## Homo sapiens A0A494C1T6 (Succinate dehydrogenase [ubiquinone] flavoprotein subunit, mitochondrial)

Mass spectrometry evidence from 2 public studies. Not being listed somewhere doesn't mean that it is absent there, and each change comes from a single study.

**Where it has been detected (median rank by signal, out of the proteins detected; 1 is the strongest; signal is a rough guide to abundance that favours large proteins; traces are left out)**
* 786-O cells: no. 800 of 1600 (1 study)
* Caki-1 cells: no. 960 of 2200 (1 study)
* ACH-3P cells: no. 1200 of 2600 (1 study)